**Cytochrome P450 20A1 (CYP20A1) in Bos taurus**

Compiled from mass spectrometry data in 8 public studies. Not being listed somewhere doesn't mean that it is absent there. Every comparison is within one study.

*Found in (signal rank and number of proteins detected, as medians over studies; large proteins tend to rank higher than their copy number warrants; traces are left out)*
kidney — #890 of 5200 (1 study)
myoblasts — #1100 of 4800 (1 study)
submandibular gland — #1100 of 3100 (1 study)
arcuate nucleus — #1400 of 4300 (1 study)
MDBK cells (Bos taurus with Caprine alphaherpesvirus 1) — #1400 of 3100 (1 study)
MDBK cells — #1500 of 3100 (1 study)
anterior pituitary — #1700 of 3800 (1 study)
testis — #1800 of 4400 (1 study)
granulosa cells — #2100 of 4100 (1 study)